## Bacillus subtilis yfiV (Uncharacterized HTH-type transcriptional regulator YfiV)

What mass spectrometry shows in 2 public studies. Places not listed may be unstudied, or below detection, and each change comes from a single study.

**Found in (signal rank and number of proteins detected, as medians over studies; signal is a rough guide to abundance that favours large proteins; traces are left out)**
cultured cells | #1100 of 2200 (1 study)

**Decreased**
20 h vs 8 h of biofilm growth, in pellicle biofilm of Bacillus subtilis NCIB 3610: 2.4x (n=3)
32 h vs 8 h of biofilm growth, in pellicle biofilm of Bacillus subtilis NCIB 3610: 4.3x (n=3)